## ZNF354A Zinc finger protein 354A in Homo sapiens

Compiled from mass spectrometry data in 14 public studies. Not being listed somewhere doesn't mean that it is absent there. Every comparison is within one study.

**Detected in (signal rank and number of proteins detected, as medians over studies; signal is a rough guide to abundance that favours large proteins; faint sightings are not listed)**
HMC3 cells — no. 1400 of 8200 (1 study)
MAST109 cells — no. 3600 of 8700 (1 study)
Mast97 cells — no. 4500 of 8700 (1 study)
HEK293 cells — no. 5200 of 11000 (1 study)
D283 Med cells — no. 4900 of 9600 (1 study)
KCNR cells — no. 4900 of 8700 (1 study)
SH-SY5Y cells — no. 5000 of 8700 (1 study)
cancer cell lines — no. 4700 of 7300 (1 study)
giant cell tumor of bone cells — no. 4800 of 7000 (1 study)
iPSC-derived astrocytes (Homo sapiens with JC polyomavirus) — no. 5000 of 7600 (1 study)
osteosarcoma cells — no. 4900 of 7100 (1 study)
MIA PaCa-2 cells — no. 5400 of 8600 (1 study)
HCT116 cells — no. 7400 of 11000 (1 study)

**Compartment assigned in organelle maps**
nucleus — NCI-H1568 cells, NCI-H1975 cells, NCI-H2009 cells, NCI-H727 cells

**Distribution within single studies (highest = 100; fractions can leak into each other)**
fractions of HEK293T cells: SEC61b-positive ER membrane vesicles 100, microsomes 68, whole 40

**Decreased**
long-term estrogen-deprived (LTED) vs parental, both serum-starved and unstimulated, in human MCF7 breast cancer cells: quantified only in parental 0 min (n=3)
RMC-7977 (168 h) vs DMSO, in human PANC-1 pancreatic cancer cells: 1.5-fold (n=3)

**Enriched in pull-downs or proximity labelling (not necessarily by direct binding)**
EdU-biotin nascent DNA pull-down vs no biotin-azide control, in nascent DNA iPOND pull-downs from human HCT116 cells: quantified only in untreated (n=3)
His6-Max pull-down vs His6-GFP control pull-down, in His6-tagged bait pull-downs on m-IMAC columns from human MCF-7 cell lysate: 4.2-fold (n=3, technical repeats)

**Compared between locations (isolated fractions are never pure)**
microsomes vs cell lysate, in human HEK293T cells expressing cleavable epitope-tagged SEC61b: 1.6-fold higher (n=3)